Title: Proline rich 14 (Prr14), Rattus norvegicus

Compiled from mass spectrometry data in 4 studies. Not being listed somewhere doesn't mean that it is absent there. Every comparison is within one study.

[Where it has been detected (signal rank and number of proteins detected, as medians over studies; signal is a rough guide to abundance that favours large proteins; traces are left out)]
bone marrow mesenchymal stromal cells: #4700 of 7300 (1 study)

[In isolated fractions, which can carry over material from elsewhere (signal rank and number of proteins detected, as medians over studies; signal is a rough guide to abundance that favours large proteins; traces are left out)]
L6 myoblasts, membranes: #1800 of 6200 (1 study)

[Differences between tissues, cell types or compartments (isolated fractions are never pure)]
Rattus norvegicus INS-1E cells; nucleus vs total lysate: 11-fold higher (n=3)

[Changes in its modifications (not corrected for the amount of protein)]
S348 phosphorylation (D3ZWF4): differentiated rat L6 myotubes; hyperosmotic stress vs untreated: 3.6-fold higher (n=3)